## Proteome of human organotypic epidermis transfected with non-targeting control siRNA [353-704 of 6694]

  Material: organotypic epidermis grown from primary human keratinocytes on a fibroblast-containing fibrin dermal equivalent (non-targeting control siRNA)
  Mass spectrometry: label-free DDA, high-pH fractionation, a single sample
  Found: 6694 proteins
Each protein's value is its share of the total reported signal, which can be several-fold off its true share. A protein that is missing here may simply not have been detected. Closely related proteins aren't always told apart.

353. PSMD7 26S proteasome non-ATPase regulatory subunit 7 [P51665] [0.051%]
354. NT5C2 Cytosolic purine 5'-nucleotidase [P49902] [0.051%]
355. GLUD1 Glutamate dehydrogenase 1, mitochondrial [P00367] [0.051%]
356. LGALS1 Galectin-1 [P09382] [0.051%]
357. PPIB Peptidyl-prolyl cis-trans isomerase B [P23284] [0.051%]
358. IDH2 Isocitrate dehydrogenase [NADP], mitochondrial [P48735] [0.051%]
359. CSTB Cystatin-B [P04080] [0.051%]
360. HSPA4 Heat shock 70 kDa protein 4 [P34932] [0.051%]
361. PPP2CB Serine/threonine-protein phosphatase 2A catalytic subunit beta isoform [P62714] [0.05%]
362. LAP3 Cytosol aminopeptidase [P28838] [0.05%]
363. CTSV Cathepsin L2 [O60911] [0.05%]
364. PRDX2 Peroxiredoxin-2 [P32119] [0.05%]
365. PSMC5 26S proteasome regulatory subunit 8 [P62197] [0.05%]
366. SARS1 Serine--tRNA ligase, cytoplasmic [P49591] [0.05%]
367. PRPF8 Pre-mRNA-processing-splicing factor 8 [Q6P2Q9] [0.05%]
368. UBA6 Ubiquitin-like modifier-activating enzyme 6 [A0AVT1] [0.05%]
369. MAOA Amine oxidase [flavin-containing] A [P21397] [0.05%]
370. TTLL12 Tubulin--tyrosine ligase-like protein 12 [Q14166] [0.05%]
371. PDIA6 Protein disulfide-isomerase A6 [Q15084] [0.049%]
372. DDOST Dolichyl-diphosphooligosaccharide--protein glycosyltransferase 48 kDa subunit [P39656] [0.049%]
373. YWHAB 14-3-3 protein beta/alpha [P31946] [0.049%]
374. ETFA Electron transfer flavoprotein subunit alpha, mitochondrial [P13804] [0.049%]
375. TUBA1B Tubulin alpha-1B chain [P68363] [0.049%]
376. PHGDH D-3-phosphoglycerate dehydrogenase [O43175] [0.049%]
377. PSMA2 Proteasome subunit alpha type-2 [P25787] [0.049%]
378. TXNDC17 Thioredoxin domain-containing protein 17 [Q9BRA2] [0.048%]
379. STOM Stomatin [P27105] [0.048%]
380. PSMC4 26S proteasome regulatory subunit 6B [P43686] [0.048%]
381. CNFN Cornifelin [Q9BYD5] [0.048%]
382. RPS27A Ubiquitin-ribosomal protein eS31 fusion protein [P62992] [0.048%]
383. TALDO1 Transaldolase [P37837] [0.048%]
384. CKAP4 Cytoskeleton-associated protein 4 [Q07065] [0.047%]
385. SCEL Sciellin [O95171] [0.047%]
386. DDX1 ATP-dependent RNA helicase DDX1 [Q92499] [0.047%]
387. RNPEP Aminopeptidase B [Q9H4A4] [0.047%]
388. NDRG1 Protein NDRG1 [Q92597] [0.047%]
389. MAB21L4 Protein mab-21-like 4 [Q08AI8] [0.046%]
390. PRDX5 Peroxiredoxin-5, mitochondrial [P30044] [0.046%]
391. HSPA9 Stress-70 protein, mitochondrial [P38646] [0.046%]
392. SEC14L2 SEC14-like protein 2 [O76054] [0.046%]
393. PSMA6 Proteasome subunit alpha type-6 [P60900] [0.046%]
394. CAPN2 Calpain-2 catalytic subunit [P17655] [0.046%]
395. CAST Calpastatin [P20810] [0.046%]
396. COX5A Cytochrome c oxidase subunit 5A, mitochondrial [P20674] [0.046%]
397. KRT77 Keratin, type II cytoskeletal 1b [Q7Z794] [0.046%]
398. DSC2 Desmocollin-2 [Q02487] [0.046%]
399. ACOT7 Cytosolic acyl coenzyme A thioester hydrolase [O00154] [0.046%]
400. ESD S-formylglutathione hydrolase [P10768] [0.046%]
401. PSMD3 26S proteasome non-ATPase regulatory subunit 3 [O43242] [0.045%]
402. EIF3M Eukaryotic translation initiation factor 3 subunit M [Q7L2H7] [0.045%]
403. TMEM43 Transmembrane protein 43 [Q9BTV4] [0.045%]
404. ACO2 Aconitate hydratase, mitochondrial [Q99798] [0.045%]
405. KLK7 Kallikrein-7 [P49862] [0.045%]
406. RPS17 Small ribosomal subunit protein eS17 [G1TU13] [0.044%]
407. ANXA8 Annexin A8 [P13928] [0.044%]
408. NAGK N-acetyl-D-glucosamine kinase [Q9UJ70] [0.044%]
409. PLCD1 1-phosphatidylinositol 4,5-bisphosphate phosphodiesterase delta-1 [P51178] [0.044%]
410. MAP4 Microtubule-associated protein 4 [P27816] [0.044%]
411. TMEM33 Transmembrane protein 33 [P57088] [0.044%]
412. MTPN Myotrophin [P58546] [0.044%]
413. KRT80 Keratin, type II cytoskeletal 80 [Q6KB66] [0.044%]
414. NBEAL2 Neurobeachin-like protein 2 [Q6ZNJ1] [0.043%]
415. CLIC3 Chloride intracellular channel protein 3 [O95833] [0.043%]
416. RPS10 Small ribosomal subunit protein eS10 [G1T168] [0.043%]
417. GLUL Glutamine synthetase [P15104] [0.043%]
418. OTUB1 Ubiquitin thioesterase OTUB1 [Q96FW1] [0.043%]
419. CAPNS1 Calpain small subunit 1 [P04632] [0.043%]
420. Syncrip Heterogeneous nuclear ribonucleoprotein Q [Q7TMK9] [0.043%]
421. EIF4G1 Eukaryotic translation initiation factor 4 gamma 1 [Q04637] [0.043%]
422. PRDX3 Thioredoxin-dependent peroxide reductase, mitochondrial [P30048] [0.043%]
423. RPS19 Small ribosomal subunit protein eS19 [G1TN62] [0.043%]
424. EPS8L2 Epidermal growth factor receptor kinase substrate 8-like protein 2 [Q9H6S3] [0.043%]
425. CSE1L Exportin-2 [P55060] [0.043%]
426. AZGP1 Zinc-alpha-2-glycoprotein [P25311] [0.043%]
427. SND1 Staphylococcal nuclease domain-containing protein 1 [Q7KZF4] [0.042%]
428. HNRNPF Heterogeneous nuclear ribonucleoprotein F [P52597] [0.042%]
429. LYPLA2 Acyl-protein thioesterase 2 [O95372] [0.042%]
430. TPM3 Tropomyosin alpha-3 chain [P06753] [0.042%]
431. PSMC6 26S proteasome regulatory subunit 10B [P62333] [0.042%]
432. RDH12 Retinol dehydrogenase 12 [Q96NR8] [0.041%]
433. Psmc2 26S proteasome regulatory subunit 7 [P46471] [0.041%]
434. ACAD9 Complex I assembly factor ACAD9, mitochondrial [Q9H845] [0.041%]
435. TUFM Elongation factor Tu, mitochondrial [P49411] [0.041%]
436. PC Pyruvate carboxylase, mitochondrial [P11498] [0.041%]
437. ESYT1 Extended synaptotagmin-1 [Q9BSJ8] [0.041%]
438. ABRACL Costars family protein ABRACL [Q9P1F3] [0.041%]
439. RPS3A Small ribosomal subunit protein eS1 [G1SS70] [0.041%]
440. SERPINB6 Serpin B6 [P35237] [0.041%]
441. MDH1 Malate dehydrogenase, cytoplasmic [P40925] [0.041%]
442. DDX39B Spliceosome RNA helicase DDX39B [P60024] [0.04%]
443. LARS1 Leucine--tRNA ligase, cytoplasmic [Q9P2J5] [0.04%]
444. B2R659 Peroxisomal multifunctional enzyme type 2 [0.04%]
445. G6PD Glucose-6-phosphate 1-dehydrogenase [P11413] [0.04%]
446. CPNE3 Copine-3 [O75131] [0.04%]
447. WARS1 Tryptophan--tRNA ligase, cytoplasmic [P23381] [0.04%]
448. MX1 Interferon-induced GTP-binding protein Mx1 [P20591] [0.04%]
449. RPS23 Small ribosomal subunit protein uS12 [G1SZ47] [0.04%]
450. PSMC3 26S proteasome regulatory subunit 6A [P17980] [0.039%]
451. XPO1 Exportin-1 [O14980] [0.039%]
452. PSMB1 Proteasome subunit beta type-1 [P20618] [0.039%]
453. TNKS1BP1 182 kDa tankyrase-1-binding protein [Q9C0C2] [0.039%]
454. LYPLA1 Acyl-protein thioesterase 1 [O75608] [0.039%]
455. GLS Glutaminase kidney isoform, mitochondrial [O94925] [0.039%]
456. PSMD11 26S proteasome non-ATPase regulatory subunit 11 [O00231] [0.039%]
457. RPL24 Large ribosomal subunit protein eL24 [G1SE28] [0.039%]
458. UQCRC2 Cytochrome b-c1 complex subunit 2, mitochondrial [P22695] [0.038%]
459. TUBB8 Tubulin beta-8 chain [Q3ZCM7] [0.038%]
460. CAPZA2 F-actin-capping protein subunit alpha-2 [P47755] [0.038%]
461. KTN1 Kinectin [Q86UP2] [0.038%]
462. NIPSNAP1 Protein NipSnap homolog 1 [Q9BPW8] [0.038%]
463. VPS4B Vacuolar protein sorting-associated protein 4B [O75351] [0.038%]
464. EHD1 EH domain-containing protein 1 [Q9H4M9] [0.038%]
465. SBSN Suprabasin [Q6UWP8] [0.038%]
466. KRT9 Keratin, type I cytoskeletal 9 [P35527] [0.038%]
467. PSMA7 Proteasome subunit alpha type-7 [O14818] [0.038%]
468. RPL27A Large ribosomal subunit protein uL15 [G1SNY0] [0.038%]
469. DLD Dihydrolipoyl dehydrogenase, mitochondrial [P09622] [0.038%]
470. HSPE1 10 kDa heat shock protein, mitochondrial [P61604] [0.038%]
471. GJB2 Gap junction beta-2 protein [P29033] [0.038%]
472. UGGT1 UDP-glucose:glycoprotein glucosyltransferase 1 [Q9NYU2] [0.038%]
473. VARS1 Valine--tRNA ligase [P26640] [0.038%]
474. TRIM28 Transcription intermediary factor 1-beta [Q13263] [0.038%]
475. CPA4 Carboxypeptidase A4 [Q9UI42] [0.037%]
476. EIF3L Eukaryotic translation initiation factor 3 subunit L [A5A6M4] [0.037%]
477. IPO5 Importin-5 [O00410] [0.037%]
478. NDUFS1 NADH-ubiquinone oxidoreductase 75 kDa subunit, mitochondrial [P28331] [0.037%]
479. STAT1 Signal transducer and activator of transcription 1-alpha/beta [P42224] [0.037%]
480. AP2A1 AP-2 complex subunit alpha-1 [O95782] [0.037%]
481. LDHB L-lactate dehydrogenase B chain [P07195] [0.037%]
482. RPL23 Large ribosomal subunit protein uL14 [G1T6D1] [0.037%]
483. IPO7 Importin-7 [O95373] [0.037%]
484. LETM1 Mitochondrial proton/calcium exchanger protein [O95202] [0.037%]
485. RPS11 Small ribosomal subunit protein uS17 [P61270] [0.037%]
486. KRT23 Keratin, type I cytoskeletal 23 [Q9C075] [0.037%]
487. SOD2 Superoxide dismutase [Mn], mitochondrial [P04179] [0.037%]
488. USP5 Ubiquitin carboxyl-terminal hydrolase 5 [P45974] [0.036%]
489. NARS1 Asparagine--tRNA ligase, cytoplasmic [O43776] [0.036%]
490. SLC25A13 Electrogenic aspartate/glutamate antiporter SLC25A13, mitochondrial [Q9UJS0] [0.036%]
491. UBE2N Ubiquitin-conjugating enzyme E2 N [P61088] [0.036%]
492. PDLIM1 PDZ and LIM domain protein 1 [O00151] [0.036%]
493. ABCA12 Glucosylceramide transporter ABCA12 [Q86UK0] [0.036%]
494. ACSL3 Fatty acid CoA ligase Acsl3 [O95573] [0.036%]
495. G3BP1 Ras GTPase-activating protein-binding protein 1 [Q13283] [0.036%]
496. AK1 Adenylate kinase isoenzyme 1 [P00568] [0.036%]
497. SET Protein SET [Q01105] [0.036%]
498. RPL5 Large ribosomal subunit protein uL18 [P46777] [0.035%]
499. ASS1 Argininosuccinate synthase [P00966] [0.035%]
500. SCFD1 Sec1 family domain-containing protein 1 [Q8WVM8] [0.035%]
501. ITGB4 Integrin beta-4 [P16144] [0.035%]
502. STEAP4 Metalloreductase STEAP4 [Q687X5] [0.035%]
503. PSMB3 Proteasome subunit beta type-3 [P49720] [0.035%]
504. ME1 NADP-dependent malic enzyme [P48163] [0.035%]
505. LAMB3 Laminin subunit beta-3 [Q13751] [0.035%]
506. RUVBL1 RuvB-like 1 [Q9Y265] [0.035%]
507. PGLS 6-phosphogluconolactonase [O95336] [0.035%]
508. VDAC3 Non-selective voltage-gated ion channel VDAC3 [Q9Y277] [0.035%]
509. AHNAK2 Protein AHNAK2 [Q8IVF2] [0.035%]
510. RPS9 Small ribosomal subunit protein uS4 [P46781] [0.035%]
511. AKR1C3 Aldo-keto reductase family 1 member C3 [P42330] [0.035%]
512. SFPQ Splicing factor, proline- and glutamine-rich [P23246] [0.035%]
513. TRIM16 Tripartite motif-containing protein 16 [O95361] [0.035%]
514. RPL18 Large ribosomal subunit protein eL18 [Q07020] [0.035%]
515. GCS1 Mannosyl-oligosaccharide glucosidase [Q58F09] [0.034%]
516. NLRX1 NLR family member X1 [Q86UT6] [0.034%]
517. EEF1B2 Elongation factor 1-beta [P24534] [0.034%]
518. ALDH1A1 Aldehyde dehydrogenase 1A1 [P00352] [0.034%]
519. RPS13 Small ribosomal subunit protein uS15 [P62277] [0.034%]
520. COPB2 Coatomer subunit beta' [P35606] [0.034%]
521. PFKL ATP-dependent 6-phosphofructokinase, liver type [P17858] [0.034%]
522. NCCRP1 F-box only protein 50 [Q6ZVX7] [0.034%]
523. PEPD Xaa-Pro dipeptidase [P12955] [0.034%]
524. S100A12 Protein S100-A12 [P80511] [0.034%]
525. PSMB2 Proteasome subunit beta type-2 [P49721] [0.034%]
526. GBA1 Lysosomal acid glucosylceramidase [P04062] [0.034%]
527. SEPTIN2 Septin-2 [Q15019] [0.033%]
528. EIF6 Eukaryotic translation initiation factor 6 [P56537] [0.033%]
529. UNC45A Protein unc-45 homolog A [Q9H3U1] [0.033%]
530. SERPINB7 Serpin B7 [O75635] [0.033%]
531. CAPZB F-actin-capping protein subunit beta [P47756] [0.033%]
532. RPL15 Large ribosomal subunit protein eL15 [G1T0C1] [0.033%]
533. OLA1 Obg-like ATPase 1 [Q9NTK5] [0.033%]
534. ALDH3A2 Aldehyde dehydrogenase family 3 member A2 [P51648] [0.033%]
535. HSPH1 Heat shock protein 105 kDa [Q92598] [0.033%]
536. LGALSL Galectin-related protein [Q3ZCW2] [0.033%]
537. IDH3A Isocitrate dehydrogenase [NAD] subunit alpha, mitochondrial [P50213] [0.033%]
538. APRT Adenine phosphoribosyltransferase [P07741] [0.033%]
539. IARS1 Isoleucine--tRNA ligase, cytoplasmic [P41252] [0.033%]
540. HYOU1 Hypoxia up-regulated protein 1 [Q9Y4L1] [0.033%]
541. PAICS Bifunctional phosphoribosylaminoimidazole carboxylase/phosphoribosylaminoimidazole succinocarboxamide synthetase [P22234] [0.033%]
542. PSME2 Proteasome activator complex subunit 2 [Q9UL46] [0.033%]
543. CORO1C Coronin-1C [Q9ULV4] [0.032%]
544. RAB1A Ras-related protein Rab-1A [P62820] [0.032%]
545. RAB11A Ras-related protein Rab-11A [P62491] [0.032%]
546. LONP1 Lon protease homolog, mitochondrial [P36776] [0.032%]
547. ITGAV Integrin alpha-V [P06756] [0.032%]
548. PARK7 Parkinson disease protein 7 [Q99497] [0.032%]
549. CDA Cytidine deaminase [P32320] [0.032%]
550. UPF1 Regulator of nonsense transcripts 1 [Q92900] [0.032%]
551. CD9 CD9 antigen [P21926] [0.032%]
552. TCHH Trichohyalin [Q07283] [0.032%]
553. DNM1L Dynamin-1-like protein [O00429] [0.032%]
554. NCL Nucleolin [P19338] [0.032%]
555. GPNMB Transmembrane glycoprotein NMB [Q14956] [0.032%]
556. SLC25A24 Mitochondrial adenyl nucleotide antiporter SLC25A24 [Q6NUK1] [0.032%]
557. MYO1E Unconventional myosin-Ie [Q12965] [0.032%]
558. SF3B1 Splicing factor 3B subunit 1 [O75533] [0.032%]
559. ACAA1 3-ketoacyl-CoA thiolase, peroxisomal [P09110] [0.032%]
560. H0VUJ0 [0.032%]
561. RAB2A Ras-related protein Rab-2A [P61019] [0.032%]
562. HMOX2 Heme oxygenase 2 [P30519] [0.032%]
563. LYPD3 Ly6/PLAUR domain-containing protein 3 [O95274] [0.031%]
564. ENDOD1 Endonuclease domain-containing 1 protein [O94919] [0.031%]
565. DUOX1 Dual oxidase 1 [Q9NRD9] [0.031%]
566. FBL rRNA 2'-O-methyltransferase fibrillarin [P22087] [0.031%]
567. ECHS1 Enoyl-CoA hydratase, mitochondrial [P30084] [0.031%]
568. IMMT MICOS complex subunit MIC60 [Q16891] [0.031%]
569. GM2A Ganglioside GM2 activator [P17900] [0.031%]
570. NAPA Alpha-soluble NSF attachment protein [P54920] [0.031%]
571. EIF3C/EIF3CL Eukaryotic translation initiation factor 3 subunit C [Q99613] [0.03%]
572. PSMD14 26S proteasome non-ATPase regulatory subunit 14 [O00487] [0.03%]
573. DARS1 Aspartate--tRNA ligase, cytoplasmic [P14868] [0.03%]
574. HSD17B12 Very-long-chain 3-oxoacyl-CoA reductase [Q53GQ0] [0.03%]
575. ATP6V1H V-type proton ATPase subunit H [Q9UI12] [0.03%]
576. HNRNPH1 Heterogeneous nuclear ribonucleoprotein H [P31943] [0.03%]
577. MYO5B Unconventional myosin-Vb [Q9ULV0] [0.03%]
578. GSTK1 Glutathione S-transferase kappa 1 [Q9Y2Q3] [0.03%]
579. C1QBP Complement component 1 Q subcomponent-binding protein, mitochondrial [Q07021] [0.03%]
580. RPS25 Small ribosomal subunit protein eS25 [G1TDB3] [0.03%]
581. GSPT1 Eukaryotic peptide chain release factor GTP-binding subunit ERF3A [P15170] [0.03%]
582. SYNE2 Nesprin-2 [Q8WXH0] [0.03%]
583. OAT Ornithine aminotransferase, mitochondrial [P04181] [0.03%]
584. APEX1 DNA repair nuclease/redox regulator APEX1 [A2T6Y4] [0.03%]
585. PSMD5 26S proteasome non-ATPase regulatory subunit 5 [Q16401] [0.03%]
586. FAM83H Protein FAM83H [Q6ZRV2] [0.03%]
587. KRT19 Keratin, type I cytoskeletal 19 [P08727] [0.03%]
588. PSMA4 Proteasome subunit alpha type-4 [P25789] [0.03%]
589. HDGF Hepatoma-derived growth factor [P51858] [0.029%]
590. ITGB6 Integrin beta-6 [P18564] [0.029%]
591. PDCD6 Programmed cell death protein 6 [O75340] [0.029%]
592. GRHPR Glyoxylate reductase/hydroxypyruvate reductase [Q9UBQ7] [0.029%]
593. TARS1 Threonine--tRNA ligase 1, cytoplasmic [P26639] [0.029%]
594. ACAT2 Acetyl-CoA acetyltransferase, cytosolic [Q9BWD1] [0.029%]
595. AK4 Adenylate kinase 4, mitochondrial [P27144] [0.029%]
596. TRIM25 E3 ubiquitin/ISG15 ligase TRIM25 [Q14258] [0.029%]
597. LAMA3 Laminin subunit alpha-3 [Q16787] [0.029%]
598. TGFBI Transforming growth factor-beta-induced protein ig-h3 [Q15582] [0.029%]
599. STOML2 Stomatin-like protein 2, mitochondrial [Q9UJZ1] [0.029%]
600. CDH1 Cadherin-1 [P12830] [0.029%]
601. STIP1 Stress-induced-phosphoprotein 1 [P31948] [0.029%]
602. KLK10 Kallikrein-10 [O43240] [0.029%]
603. RTN4 Reticulon-4 [Q9NQC3] [0.029%]
604. CSNK1A1 Casein kinase I isoform alpha [P48729] [0.029%]
605. DIP2B Disco-interacting protein 2 homolog B [Q9P265] [0.029%]
606. TNPO1 Transportin-1 [Q92973] [0.029%]
607. DCTN1 Dynactin subunit 1 [Q14203] [0.028%]
608. SEC31A Protein transport protein Sec31A [O94979] [0.028%]
609. SCARB2 Lysosome membrane protein 2 [Q14108] [0.028%]
610. ATP5F1C ATP synthase F(1) complex subunit gamma, mitochondrial [P36542] [0.028%]
611. ERP44 Endoplasmic reticulum resident protein 44 [Q9BS26] [0.028%]
612. MARS1 Methionine--tRNA ligase, cytoplasmic [P56192] [0.028%]
613. MAPK1 Mitogen-activated protein kinase 1 [P28482] [0.028%]
614. TOLLIP Toll-interacting protein [Q9H0E2] [0.028%]
615. RPL11 Large ribosomal subunit protein uL5 [G1TUB8] [0.028%]
616. AP1G1 AP-1 complex subunit gamma-1 [O43747] [0.028%]
617. PDCD4 Programmed cell death protein 4 [Q53EL6] [0.028%]
618. ATP1B3 Sodium/potassium-transporting ATPase subunit beta-3 [P54709] [0.028%]
619. DHX15 ATP-dependent RNA helicase DHX15 [O43143] [0.028%]
620. HSPG2 Basement membrane-specific heparan sulfate proteoglycan core protein [P98160] [0.028%]
621. PPP2R2A Serine/threonine-protein phosphatase 2A 55 kDa regulatory subunit B alpha isoform [P63151] [0.028%]
622. LSS Lanosterol synthase [P48449] [0.028%]
623. CAPZA1 F-actin-capping protein subunit alpha-1 [P52907] [0.028%]
624. RAB7A Ras-related protein Rab-7a [P51149] [0.027%]
625. KRT78 Keratin, type II cytoskeletal 78 [Q8N1N4] [0.027%]
626. KRT79 Keratin, type II cytoskeletal 79 [Q5XKE5] [0.027%]
627. USP9X Ubiquitin carboxyl-terminal hydrolase 9X [Q93008] [0.027%]
628. PSMC1 26S proteasome regulatory subunit 4 [P62191] [0.027%]
629. HIP1R Huntingtin-interacting protein 1-related protein [O75146] [0.027%]
630. NSF Vesicle-fusing ATPase [P46459] [0.027%]
631. RDH11 Retinol dehydrogenase 11 [Q8TC12] [0.027%]
632. AP3D1 AP-3 complex subunit delta-1 [O14617] [0.027%]
633. MTHFD1 C-1-tetrahydrofolate synthase, cytoplasmic [P11586] [0.027%]
634. FKBP1A Peptidyl-prolyl cis-trans isomerase FKBP1A [P62942] [0.027%]
635. PSMD6 26S proteasome non-ATPase regulatory subunit 6 [Q15008] [0.027%]
636. ACTR1A Alpha-centractin [P61163] [0.027%]
637. PEA15 Astrocytic phosphoprotein PEA-15 [Q15121] [0.027%]
638. CNN2 Calponin-2 [Q99439] [0.027%]
639. MATR3 Matrin-3 [P43243] [0.027%]
640. EMC1 ER membrane protein complex subunit 1 [Q8N766] [0.027%]
641. ST13 Hsc70-interacting protein [P50502] [0.027%]
642. CAV1 Caveolin-1 [Q03135] [0.027%]
643. MYO18A Unconventional myosin-XVIIIa [Q92614] [0.027%]
644. CAT Catalase [P04040] [0.027%]
645. RPL28 Large ribosomal subunit protein eL28 [G1U7L1] [0.027%]
646. SEC23A Protein transport protein Sec23A [Q15436] [0.027%]
647. KPNA4 Importin subunit alpha-3 [O00629] [0.027%]
648. RPL8 Large ribosomal subunit protein uL2 [G1TT27] [0.027%]
649. LGALS3BP Galectin-3-binding protein [Q08380] [0.026%]
650. TOM1 Target of Myb1 membrane trafficking protein [O60784] [0.026%]
651. ARPC1B Actin-related protein 2/3 complex subunit 1B [O15143] [0.026%]
652. KPNA6 Importin subunit alpha-7 [O60684] [0.026%]
653. STXBP2 Syntaxin-binding protein 2 [Q15833] [0.026%]
654. IARS2 Isoleucine--tRNA ligase, mitochondrial [Q9NSE4] [0.026%]
655. NOMO2/NOMO1/NOMO3 BOS complex subunit NOMO2 [Q5JPE7] [0.026%]
656. PI3 Elafin [P19957] [0.026%]
657. GPRC5A Retinoic acid-induced protein 3 [Q8NFJ5] [0.026%]
658. ATP6V1G1 V-type proton ATPase subunit G 1 [O75348] [0.026%]
659. CAD Multifunctional protein CAD [P27708] [0.026%]
660. PPA2 Inorganic pyrophosphatase 2, mitochondrial [Q9H2U2] [0.026%]
661. CUL3 Cullin-3 [Q13618] [0.026%]
662. DBNL Drebrin-like protein [Q9UJU6] [0.026%]
663. PON2 Serum paraoxonase/arylesterase 2 [Q15165] [0.026%]
664. PSMA5 Proteasome subunit alpha type-5 [P28066] [0.026%]
665. TPM4 Tropomyosin alpha-4 chain [P67936] [0.025%]
666. FAF2 FAS-associated factor 2 [Q96CS3] [0.025%]
667. GART Trifunctional purine biosynthetic protein adenosine-3 [P22102] [0.025%]
668. TPP2 Tripeptidyl-peptidase 2 [P29144] [0.025%]
669. TXNDC5 Thioredoxin domain-containing protein 5 [Q8NBS9] [0.025%]
670. MYH10 Myosin-10 [P35580] [0.025%]
671. NDUFA9 NADH dehydrogenase [ubiquinone] 1 alpha subcomplex subunit 9, mitochondrial [Q16795] [0.025%]
672. AHCY Adenosylhomocysteinase [P23526] [0.025%]
673. ARL8A ADP-ribosylation factor-like protein 8A [Q96BM9] [0.025%]
674. DHRS9 Dehydrogenase/reductase SDR family member 9 [Q9BPW9] [0.025%]
675. LAMP2 Lysosome-associated membrane glycoprotein 2 [P13473] [0.025%]
676. PSAP Prosaposin [P07602] [0.025%]
677. BLVRB Flavin reductase (NADPH) [P30043] [0.025%]
678. GGCT Gamma-glutamylcyclotransferase [O75223] [0.025%]
679. ILVBL 2-hydroxyacyl-CoA lyase 2 [A1L0T0] [0.025%]
680. RPS15 Small ribosomal subunit protein uS19 [P62844] [0.025%]
681. DCTN2 Dynactin subunit 2 [Q13561] [0.025%]
682. PTCD1 Pentatricopeptide repeat-containing protein 1, mitochondrial [O75127] [0.025%]
683. EIF4A2 Eukaryotic initiation factor 4A-II [Q14240] [0.025%]
684. EPHX1 Epoxide hydrolase 1 [P07099] [0.025%]
685. PSMB5 Proteasome subunit beta type-5 [P28074] [0.025%]
686. CRNN Cornulin [Q9UBG3] [0.024%]
687. RAB14 Ras-related protein Rab-14 [P61106] [0.024%]
688. ARCN1 Coatomer subunit delta [P48444] [0.024%]
689. MYO1D Unconventional myosin-Id [O94832] [0.024%]
690. EIF3E Eukaryotic translation initiation factor 3 subunit E [P60228] [0.024%]
691. SEC23B Protein transport protein Sec23B [Q15437] [0.024%]
692. Eif2s3 Eukaryotic translation initiation factor 2 subunit 3, X-linked [P81795] [0.024%]
693. ABCD3 ATP-binding cassette sub-family D member 3 [P28288] [0.024%]
694. GOT1 Aspartate aminotransferase, cytoplasmic [A5A6K8] [0.024%]
695. DPP3 Dipeptidyl peptidase 3 [Q9NY33] [0.024%]
696. BZW1 eIF5-mimic protein 2 [Q7L1Q6] [0.024%]
697. KARS1 Lysine--tRNA ligase [Q15046] [0.024%]
698. ARPC3 Actin-related protein 2/3 complex subunit 3 [O15145] [0.024%]
699. GLRX3 Glutaredoxin-3 [O76003] [0.024%]
700. NONO Non-POU domain-containing octamer-binding protein [Q15233] [0.024%]
701. RAB5A Ras-related protein Rab-5A [P20339] [0.024%]
702. CYP4F22 Ultra-long-chain fatty acid omega-hydroxylase [Q6NT55] [0.024%]
703. ANXA11 Annexin A11 [P50995] [0.024%]
704. EIF3D Eukaryotic translation initiation factor 3 subunit D [O15371] [0.024%]